**Protein content of whole saliva from periodontally healthy adults aged 55–64 (rows 1–345 of 1035)**

Whole saliva was collected with Salivette devices from non-smoking, non-diabetic adults aged 55–64 with healthy gums, defined by shallow pockets and little bleeding on probing. Proteins were precipitated, digested with trypsin and quantified by label-free data-independent LC-MS. Only peptides unique to a single protein were used for quantification.

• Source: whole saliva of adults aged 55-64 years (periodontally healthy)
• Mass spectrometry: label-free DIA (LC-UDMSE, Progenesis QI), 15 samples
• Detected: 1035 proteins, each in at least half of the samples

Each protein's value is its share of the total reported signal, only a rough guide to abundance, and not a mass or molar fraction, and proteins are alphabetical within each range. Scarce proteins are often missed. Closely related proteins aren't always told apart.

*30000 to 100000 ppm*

| gene name | accession | description |
| --- | --- | --- |
| ALB | P02768 | Albumin |
| AZGP1 | P25311 | Zinc-alpha-2-glycoprotein |
| PIGR | P01833 | Polymeric immunoglobulin receptor |

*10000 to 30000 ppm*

| gene | protein id | protein |
| --- | --- | --- |
| A2ML1 | A8K2U0 | Alpha-2-macroglobulin-like protein 1 |
| C3 | P01024 | Complement C3 |
| CST1 | P01037 | Cystatin-SN |
| IGHA1 | P01876 | Immunoglobulin heavy constant alpha 1 |
| IGKC | P01834 | Immunoglobulin kappa constant |
| NUCB1 | Q02818 | Nucleobindin-1 |
| PIP | P12273 | Prolactin-inducible protein |
| PYGL | P06737 | Glycogen phosphorylase, liver form |
| SMR3B | P02814 | Submaxillary gland androgen-regulated protein 3B |
| SPRR3 | Q9UBC9 | Small proline-rich protein 3 |
| TF | P02787 | Serotransferrin |

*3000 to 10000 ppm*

| gene | accession | description |
| --- | --- | --- |
| ACTN1 | P12814 | Alpha-actinin-1 |
| ACVR2B | Q13705 | Activin receptor type-2B |
| AKR1A1 | P14550 | Aldo-keto reductase family 1 member A1 |
| AMY1A | AMY1_HUMAN | Alpha-amylase 1 |
| APOA1 | P02647 | Apolipoprotein A-I |
| AVPI1 | Q5T686 | Arginine vasopressin-induced protein 1 |
| C6orf163 | Q5TEZ5 | Uncharacterized protein C6orf163 |
| CA6 | P23280 | Carbonic anhydrase 6 |
| CP | P00450 | Ceruloplasmin |
| CST3 | P01034 | Cystatin-C |
| CST4 | P01036 | Cystatin-S |
| CST5 | P28325 | Cystatin-D |
| CSTB | P04080 | Cystatin-B |
| CTGF | CTGF_HUMAN | Connective tissue growth factor |
| DSC2 | Q02487 | Desmocollin-2 |
| DSG3 | P32926 | Desmoglein-3 |
| ENO1 | P06733 | Alpha-enolase |
| ERO1A | Q96HE7 | ERO1-like protein alpha |
| FABP5 | Q01469 | Fatty acid-binding protein 5 |
| GAPDH | P04406 | Glyceraldehyde-3-phosphate dehydrogenase |
| GDI2 | P50395 | Rab GDP dissociation inhibitor beta |
| GOT1 | P17174 | Aspartate aminotransferase, cytoplasmic |
| HSP90AA1 | P07900 | Heat shock protein HSP 90-alpha |
| HSPA4 | P34932 | Heat shock 70 kDa protein 4 |
| IGHG1 | P01857 | Immunoglobulin heavy constant gamma 1 |
| IGHM | P01871 | Immunoglobulin heavy constant mu |
| IL1RN | P18510 | Interleukin-1 receptor antagonist protein |
| IVL | P07476 | Involucrin |
| JCHAIN | P01591 | Immunoglobulin J chain |
| KLK1 | P06870 | Kallikrein-1 |
| KNG1 | P01042 | Kininogen-1 |
| KRT13 | P13646 | Keratin, type I cytoskeletal 13 |
| KRT75 | O95678 | Keratin, type II cytoskeletal 75 |
| KRT8 | P05787 | Keratin, type II cytoskeletal 8 |
| LCN2 | P80188 | Neutrophil gelatinase-associated lipocalin |
| LCP1 | P13796 | Plastin-2 |
| LPO | P22079 | Lactoperoxidase |
| LTA4H | P09960 | Leukotriene A-4 hydrolase |
| LTF | P02788 | Lactotransferrin |
| LYPD3 | O95274 | Ly6/PLAUR domain-containing protein 3 |
| SERPINB1 | P30740 | Leukocyte elastase inhibitor |
| SERPINB5 | P36952 | Serpin B5 |
| SPINK5 | Q9NQ38 | Serine protease inhibitor Kazal-type 5 |
| STATH | P02808 | Statherin |
| TALDO1 | P37837 | Transaldolase |
| TXN | P10599 | Thioredoxin |
| TXNDC17 | Q9BRA2 | Thioredoxin domain-containing protein 17 |
| YWHAB | P31946 | 14-3-3 protein beta/alpha |
| ZG16B | ZG16B_HUMAN | Zymogen granule protein 16 homolog B |
| ZNF776 | Q68DI1 | Zinc finger protein 776 |

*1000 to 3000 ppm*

| gene | accession | name |
| --- | --- | --- |
| A1BG | P04217 | Alpha-1B-glycoprotein |
| A2M | P01023 | Alpha-2-macroglobulin |
| ACTN3 | Q08043 | Alpha-actinin-3 |
| AKD1 | AKD1_HUMAN | Adenylate kinase domain-containing protein 1 |
| ALDOA | P04075 | Fructose-bisphosphate aldolase A |
| ANKRD16 | Q6P6B7 | Ankyrin repeat domain-containing protein 16 |
| ANXA1 | P04083 | Annexin A1 |
| ARG1 | P05089 | Arginase-1 |
| BPIFA2 | Q96DR5 | BPI fold-containing family A member 2 |
| BPIFB2 | Q8N4F0 | BPI fold-containing family B member 2 |
| C19orf68 | CS068_HUMAN | Uncharacterized protein C19orf68 |
| C6orf58 | CF058_HUMAN | UPF0762 protein C6orf58 |
| CALM1 | CALM_HUMAN | Calmodulin |
| CALML5 | Q9NZT1 | Calmodulin-like protein 5 |
| CALU | O43852 | Calumenin |
| CAP1 | Q01518 | Adenylyl cyclase-associated protein 1 |
| CAPNS1 | P04632 | Calpain small subunit 1 |
| CAPZA1 | P52907 | F-actin-capping protein subunit alpha-1 |
| CAPZB | P47756 | F-actin-capping protein subunit beta |
| CDCA7L | Q96GN5 | Cell division cycle-associated 7-like protein |
| CHCHD4 | Q8N4Q1 | Mitochondrial intermembrane space import and assembly protein 40 |
| CLC | LPPL_HUMAN | Eosinophil lysophospholipase |
| CLU | P10909 | Clusterin |
| COL14A1 | Q05707 | Collagen alpha-1(XIV) chain |
| CRISP3 | P54108 | Cysteine-rich secretory protein 3 |
| CRNN | Q9UBG3 | Cornulin |
| CST2 | P09228 | Cystatin-SA |
| CTSC | P53634 | Dipeptidyl peptidase 1 |
| CTSZ | Q9UBR2 | Cathepsin Z |
| DBI | P07108 | Acyl-CoA-binding protein |
| DDX39A | O00148 | ATP-dependent RNA helicase DDX39A |
| DEFA1 | P59665 | Neutrophil defensin 1 |
| DNA2 | P51530 | DNA replication ATP-dependent helicase/nuclease DNA2 |
| DSG1 | Q02413 | Desmoglein-1 |
| EEF2 | P13639 | Elongation factor 2 |
| EIF2AK4 | Q9P2K8 | eIF-2-alpha kinase GCN2 |
| ENDOU | P21128 | Uridylate-specific endoribonuclease |
| EPX | P11678 | Eosinophil peroxidase |
| EZR | P15311 | Ezrin |
| FAM196A | F196A_HUMAN | Protein FAM196A |
| FAM3B | P58499 | Protein FAM3B |
| FBXW10B | O95170 | F-box and WD repeat domain containing protein 10B |
| FER1L5 | A0AVI2 | Fer-1-like protein 5 |
| FGA | P02671 | Fibrinogen alpha chain |
| FGB | P02675 | Fibrinogen beta chain |
| FGF8 | P55075 | Fibroblast growth factor 8 |
| FGG | P02679 | Fibrinogen gamma chain |
| FIBCD1 | Q8N539 | Fibrinogen C domain-containing protein 1 |
| FURIN | P09958 | Furin |
| GPI | P06744 | Glucose-6-phosphate isomerase |
| GSN | P06396 | Gelsolin |
| GSTP1 | P09211 | Glutathione S-transferase P |
| HEXA | P06865 | Beta-hexosaminidase subunit alpha |
| HPX | P02790 | Hemopexin |
| HSP90AB4P | Q58FF6 | Putative heat shock protein HSP 90-beta 4 |
| HSPA1A | HSP71_HUMAN | Heat shock 70 kDa protein 1A/1B |
| HSPA2 | P54652 | Heat shock-related 70 kDa protein 2 |
| HSPA5 | GRP78_HUMAN | 78 kDa glucose-regulated protein |
| HSPA6 | P17066 | Heat shock 70 kDa protein 6 |
| HSPA8 | P11142 | Heat shock cognate 71 kDa protein |
| HV303_HUMAN | HV303_HUMAN | Ig heavy chain V-III region VH26 |
| IGHG2 | P01859 | Immunoglobulin heavy constant gamma 2 |
| IGHV3-20 | A0A0C4DH32 | Immunoglobulin heavy variable 3-20 |
| IGLL5 | B9A064 | Immunoglobulin lambda-like polypeptide 5 |
| ING5 | Q8WYH8 | Inhibitor of growth protein 5 |
| ITGB2 | P05107 | Integrin beta-2 |
| KRT1 | P04264 | Keratin, type II cytoskeletal 1 |
| KRT15 | P19012 | Keratin, type I cytoskeletal 15 |
| KRT19 | P08727 | Keratin, type I cytoskeletal 19 |
| KRT2 | P35908 | Keratin, type II cytoskeletal 2 epidermal |
| KRT3 | P12035 | Keratin, type II cytoskeletal 3 |
| KRT4 | P19013 | Keratin, type II cytoskeletal 4 |
| KV402_HUMAN | KV402_HUMAN | Ig kappa chain V-IV region Len |
| L1TD1 | Q5T7N2 | LINE-1 type transposase domain-containing protein 1 |
| LIPG | LIPE_HUMAN | Endothelial lipase |
| LMNA | P02545 | Prelamin-A/C |
| LRIF1 | Q5T3J3 | Ligand-dependent nuclear receptor-interacting factor 1 |
| LSP1 | P33241 | Lymphocyte-specific protein 1 |
| LV302_HUMAN | LV302_HUMAN | Ig lambda chain V-III region LOI |
| LYZ | P61626 | Lysozyme C |
| MANBA | O00462 | Beta-mannosidase |
| MAP1LC3C | Q9BXW4 | Microtubule-associated protein 1 light chain 3 gamma |
| MARCKS | P29966 | Myristoylated alanine-rich C-kinase substrate |
| MMP9 | P14780 | Matrix metalloproteinase-9 |
| MPO | P05164 | Myeloperoxidase |
| MSN | P26038 | Moesin |
| MTUS2 | Q5JR59 | Microtubule-associated tumor suppressor candidate 2 |
| NPEPPS | P55786 | Puromycin-sensitive aminopeptidase |
| NR6A1 | Q15406 | Nuclear receptor subfamily 6 group A member 1 |
| NSFL1C | Q9UNZ2 | NSFL1 cofactor p47 |
| NUCB2 | P80303 | Nucleobindin-2 |
| ORM1 | P02763 | Alpha-1-acid glycoprotein 1 |
| P4HB | P07237 | Protein disulfide-isomerase |
| PAF1 | Q8N7H5 | RNA polymerase II-associated factor 1 homolog |
| PEPD | P12955 | Xaa-Pro dipeptidase |
| PFKFB4 | Q16877 | 6-phosphofructo-2-kinase/fructose-2,6-bisphosphatase 4 |
| PFN1 | P07737 | Profilin-1 |
| PGD | P52209 | 6-phosphogluconate dehydrogenase, decarboxylating |
| PKM | P14618 | Pyruvate kinase PKM |
| PLS3 | P13797 | Plastin-3 |
| PNP | P00491 | Purine nucleoside phosphorylase |
| PPIA | P62937 | Peptidyl-prolyl cis-trans isomerase A |
| PRB2 | P02812 | Basic salivary proline-rich protein 2 |
| RBMX | P38159 | RNA-binding motif protein, X chromosome |
| RRM2 | P31350 | Ribonucleoside-diphosphate reductase subunit M2 |
| S100A8 | P05109 | Protein S100-A8 |
| S100A9 | P06702 | Protein S100-A9 |
| SBSN | Q6UWP8 | Suprabasin |
| SERPINA1 | P01009 | Alpha-1-antitrypsin |
| SERPINB13 | Q9UIV8 | Serpin B13 |
| SERPINB2 | P05120 | Plasminogen activator inhibitor 2 |
| SERPINB3 | P29508 | Serpin B3 |
| SFN | P31947 | 14-3-3 protein sigma |
| SHANK1 | Q9Y566 | SH3 and multiple ankyrin repeat domains protein 1 |
| SLC4A2 | P04920 | Anion exchange protein 2 |
| SPRR1A | P35321 | Cornifin-A |
| SPRR1B | P22528 | Cornifin-B |
| TAGLN2 | P37802 | Transgelin-2 |
| TCN1 | P20061 | Transcobalamin-1 |
| TGM1 | P22735 | Protein-glutamine gamma-glutamyltransferase K |
| TGM3 | Q08188 | Protein-glutamine gamma-glutamyltransferase E |
| TKT | P29401 | Transketolase |
| TPI1 | P60174 | Triosephosphate isomerase |
| TPM3 | P06753 | Tropomyosin alpha-3 chain |
| VIM | P08670 | Vimentin |
| WFDC2 | Q14508 | WAP four-disulfide core domain protein 2 |
| YWHAZ | P63104 | 14-3-3 protein zeta/delta |

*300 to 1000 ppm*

| gene name | accession | description |
| --- | --- | --- |
| ACTG1 | P63261 | Actin, cytoplasmic 2 |
| ACTN2 | P35609 | Alpha-actinin-2 |
| ACTN4 | O43707 | Alpha-actinin-4 |
| ACTR3 | P61158 | Actin-related protein 3 |
| ADIRF | Q15847 | Adipogenesis regulatory factor |
| ADORA3 | AA3RB_HUMAN | Protein ADORA3, isoform 3 |
| AFM | P43652 | Afamin |
| AGA | P20933 | N(4)-(beta-N-acetylglucosaminyl)-L-asparaginase |
| AHSG | P02765 | Alpha-2-HS-glycoprotein |
| AK2 | P54819 | Adenylate kinase 2, mitochondrial |
| ALDH1A1 | P00352 | Aldehyde dehydrogenase 1A1 |
| ALDH3A1 | P30838 | Aldehyde dehydrogenase, dimeric NADP-preferring |
| ALDH9A1 | P49189 | 4-trimethylaminobutyraldehyde dehydrogenase |
| ALDOC | P09972 | Fructose-bisphosphate aldolase C |
| ANTXRL | A6NF34 | Anthrax toxin receptor-like |
| ARHGDIB | P52566 | Rho GDP-dissociation inhibitor 2 |
| B2M | P61769 | Beta-2-microglobulin |
| BYSL | Q13895 | Bystin |
| C14orf164 | CN164_HUMAN | RING finger protein C14orf164 |
| C22orf43 | CV043_HUMAN | Uncharacterized protein C22orf43 |
| C4orf40 | CD040_HUMAN | Uncharacterized protein C4orf40 |
| CALML3 | P27482 | Calmodulin-like protein 3 |
| CANX | P27824 | Calnexin |
| CAPN1 | P07384 | Calpain-1 catalytic subunit |
| CAPZA2 | P47755 | F-actin-capping protein subunit alpha-2 |
| CASP16 | CASPG_HUMAN | Putative caspase-16 |
| CASP8AP2 | Q9UKL3 | CASP8-associated protein 2 |
| CAST | P20810 | Calpastatin |
| CAT | P04040 | Catalase |
| CBR3 | O75828 | Carbonyl reductase [NADPH] 3 |
| CD226 | Q15762 | CD226 antigen |
| CD99L2 | Q8TCZ2 | CD99 antigen-like protein 2 |
| CDC42BPB | Q9Y5S2 | Serine/threonine-protein kinase MRCK beta |
| CDC5L | Q99459 | Cell division cycle 5-like protein |
| CDH1 | P12830 | Cadherin-1 |
| CES2 | O00748 | Cocaine esterase |
| CFB | P00751 | Complement factor B |
| CFL1 | P23528 | Cofilin-1 |
| COTL1 | Q14019 | Coactosin-like protein |
| CPE | P16870 | Carboxypeptidase E |
| CS | O75390 | Citrate synthase, mitochondrial |
| CSTA | P01040 | Cystatin-A |
| CTSD | P07339 | Cathepsin D |
| CTSL | P07711 | Procathepsin L |
| CTSS | P25774 | Cathepsin S |
| DES | P17661 | Desmin |
| DNAJC27 | Q9NZQ0 | DnaJ homolog subfamily C member 27 |
| DNER | Q8NFT8 | Delta and Notch-like epidermal growth factor-related receptor |
| DPP3 | Q9NY33 | Dipeptidyl peptidase 3 |
| ECM1 | Q16610 | Extracellular matrix protein 1 |
| EIF3C | Q99613 | Eukaryotic translation initiation factor 3 subunit C |
| ENDOD1 | O94919 | Endonuclease domain-containing 1 protein |
| F2 | P00734 | Prothrombin |
| FKBP1A | P62942 | Peptidyl-prolyl cis-trans isomerase FKBP1A |
| FOLR1 | P15328 | Folate receptor alpha |
| FRS2 | Q8WU20 | Fibroblast growth factor receptor substrate 2 |
| GC | P02774 | Vitamin D-binding protein |
| GDI1 | P31150 | Rab GDP dissociation inhibitor alpha |
| GGCT | O75223 | Gamma-glutamylcyclotransferase |
| GNS | P15586 | N-acetylglucosamine-6-sulfatase |
| GOT2 | P00505 | Aspartate aminotransferase, mitochondrial |
| GPX3 | P22352 | Glutathione peroxidase 3 |
| GSR | P00390 | Glutathione reductase, mitochondrial |
| GSS | P48637 | Glutathione synthetase |
| H2BC14 | Q99879 | Histone H2B type 1-M |
| H3-4 | Q16695 | Histone H3.1t |
| H4C1 | P62805 | Histone H4 |
| HEBP2 | Q9Y5Z4 | Heme-binding protein 2 |
| HEXB | P07686 | Beta-hexosaminidase subunit beta |
| HP | P00738 | Haptoglobin |
| HSP90B1 | P14625 | Endoplasmin |
| HSPA9 | GRP75_HUMAN | Stress-70 protein, mitochondrial |
| IDH1 | O75874 | Isocitrate dehydrogenase [NADP] cytoplasmic |
| IGHG4 | P01861 | Immunoglobulin heavy constant gamma 4 |
| IGHV1-3 | A0A0C4DH29 | Immunoglobulin heavy variable 1-3 |
| IGHV3-15 | A0A0B4J1V0 | Immunoglobulin heavy variable 3-15 |
| IL36A | Q9UHA7 | Interleukin-36 alpha |
| IQGAP1 | P46940 | Ras GTPase-activating-like protein IQGAP1 |
| IRF1 | P10914 | Interferon regulatory factor 1 |
| ITIH4 | Q14624 | Inter-alpha-trypsin inhibitor heavy chain H4 |
| ITLN2 | Q8WWU7 | Intelectin-2 |
| KCTD10 | Q9H3F6 | BTB/POZ domain-containing adapter for CUL3-mediated RhoA degradation protein 3 |
| KIF17 | Q9P2E2 | Kinesin-like protein KIF17 |
| KRT10 | P13645 | Keratin, type I cytoskeletal 10 |
| KRT17 | Q04695 | Keratin, type I cytoskeletal 17 |
| KRT28 | Q7Z3Y7 | Keratin, type I cytoskeletal 28 |
| KRT6B | P04259 | Keratin, type II cytoskeletal 6B |
| KRT72 | Q14CN4 | Keratin, type II cytoskeletal 72 |
| KRT73 | Q86Y46 | Keratin, type II cytoskeletal 73 |
| KRT76 | Q01546 | Keratin, type II cytoskeletal 2 oral |
| KRT9 | P35527 | Keratin, type I cytoskeletal 9 |
| KV204_HUMAN | KV204_HUMAN | Ig kappa chain V-II region TEW |
| LDHA | P00338 | L-lactate dehydrogenase A chain |
| LGALS3BP | Q08380 | Galectin-3-binding protein |
| LHX2 | P50458 | LIM/homeobox protein Lhx2 |
| MDH1 | P40925 | Malate dehydrogenase, cytoplasmic |
| MDH2 | P40926 | Malate dehydrogenase, mitochondrial |
| MGAT3 | Q09327 | Beta-1,4-mannosyl-glycoprotein 4-beta-N-acetylglucosaminyltransferase |
| MIF | P14174 | Macrophage migration inhibitory factor |
| MMP1 | P03956 | Interstitial collagenase |
| MNDA | P41218 | Myeloid cell nuclear differentiation antigen |
| MSLN | Q13421 | Mesothelin |
| MUC7 | Q8TAX7 | Mucin-7 |
| NCALD | P61601 | Neurocalcin-delta |
| NEFM | P07197 | Neurofilament medium polypeptide |
| NES | P48681 | Nestin |
| NQO2 | P16083 | Ribosyldihydronicotinamide dehydrogenase [quinone] |
| PDCD6IP | Q8WUM4 | Programmed cell death 6-interacting protein |
| PEBP1 | P30086 | Phosphatidylethanolamine-binding protein 1 |
| PGAM1 | P18669 | Phosphoglycerate mutase 1 |
| PGK1 | P00558 | Phosphoglycerate kinase 1 |
| PGM2 | Q96G03 | Phosphopentomutase |
| POTEI | P0CG38 | POTE ankyrin domain family member I |
| PPIB | P23284 | Peptidyl-prolyl cis-trans isomerase B |
| PPP1R2P9 | IPP4_HUMAN | Putative type-1 protein phosphatase inhibitor 4 |
| PPP3R1 | P63098 | Calcineurin subunit B type 1 |
| PRCP | P42785 | Lysosomal Pro-X carboxypeptidase |
| PRDX1 | Q06830 | Peroxiredoxin-1 |
| PREX2 | Q70Z35 | Phosphatidylinositol 3,4,5-trisphosphate-dependent Rac exchanger 2 protein |
| PRKY | O43930 | Putative serine/threonine-protein kinase PRKY |
| PSMA3 | P25788 | Proteasome subunit alpha type-3 |
| PZP | P20742 | Pregnancy zone protein |
| QSOX1 | O00391 | Sulfhydryl oxidase 1 |
| RAB15 | P59190 | Ras-related protein Rab-15 |
| RAB1B | Q9H0U4 | Ras-related protein Rab-1B |
| RAB6A | P20340 | Ras-related protein Rab-6A |
| RAD50 | Q92878 | DNA repair protein RAD50 |
| RAN | P62826 | GTP-binding nuclear protein Ran |
| RNASE2 | P10153 | Non-secretory ribonuclease |
| RNASET2 | O00584 | Ribonuclease T2 |
| SAMHD1 | Q9Y3Z3 | Deoxynucleoside triphosphate triphosphohydrolase SAMHD1 |
| SAP30L | Q9HAJ7 | Histone deacetylase complex subunit SAP30L |
| SCEL | O95171 | Sciellin |
| SCIN | ADSV_HUMAN | Adseverin |
| SDF4 | Q9BRK5 | 45 kDa calcium-binding protein |
| SERPINA3 | P01011 | Alpha-1-antichymotrypsin |
| SERPINB8 | P50452 | Serpin B8 |
| SERPINB9 | P50453 | Serpin B9 |
| SERPINC1 | P01008 | Antithrombin-III |
| SERPINI2 | O75830 | Serpin I2 |
| SH3BGRL | O75368 | Adapter SH3BGRL |
| SH3BGRL3 | Q9H299 | SH3 domain-binding glutamic acid-rich-like protein 3 |
| SIAH2 | O43255 | E3 ubiquitin-protein ligase SIAH2 |
| SPINT1 | O43278 | Kunitz-type protease inhibitor 1 |
| TTR | P02766 | Transthyretin |
| UBA1 | P22314 | Ubiquitin-like modifier-activating enzyme 1 |
| UBA52 | P62987 | Ubiquitin-ribosomal protein eL40 fusion protein |
| VTN | P04004 | Vitronectin |
| WDR1 | O75083 | WD repeat-containing protein 1 |
| WNT3 | P56703 | Proto-oncogene Wnt-3 |
| YWHAH | Q04917 | 14-3-3 protein eta |
| YWHAQ | P27348 | 14-3-3 protein theta |
| ZNF17 | P17021 | Zinc finger protein 17 |
| ZNF264 | O43296 | Zinc finger protein 264 |

The list combines salivary gland secretions (cystatins SN, S and D, SMR3B, prolactin-inducible protein, carbonic anhydrase 6, ZG16B, statherin, lactoperoxidase, kallikrein-1), secretory IgA with its polymeric immunoglobulin receptor, plasma proteins such as albumin, complement C3 and transferrin, and oral epithelial proteins such as SPRR3, desmoglein-3 and keratins. Because only protein-specific peptides were counted, proteins that share most of their peptides with close relatives, such as salivary and pancreatic amylase, may be underrepresented.